## Amino acid changes in human HT1080 cells after 2 h of the GPX4 inhibitor RSL3 (HILIC LC-MS)

RSL3 is a covalent inhibitor of glutathione peroxidase 4 (GPX4), the enzyme that reduces lipid hydroperoxides; inhibiting it induces ferroptosis. HT1080 fibrosarcoma cells were treated with 10 µM RSL3 or DMSO vehicle for 2 hours. Extracts were analysed by HILIC LC-MS in negative mode for amino acids, glucose and glutathione.

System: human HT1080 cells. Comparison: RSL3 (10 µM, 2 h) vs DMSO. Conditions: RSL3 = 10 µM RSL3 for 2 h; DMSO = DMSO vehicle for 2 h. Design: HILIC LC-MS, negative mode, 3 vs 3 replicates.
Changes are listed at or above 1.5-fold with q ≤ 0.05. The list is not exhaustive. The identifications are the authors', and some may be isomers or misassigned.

Of 20 compounds compared, none was higher and 3 lower in “RSL3” than in “DMSO”.

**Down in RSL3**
Threonine [1.7x, 3/3 agree]
Glutamic acid [1.6x, 3/3 agree]
Serine [1.5x, 3/3 agree]

Threonine, glutamate and serine are modestly lower.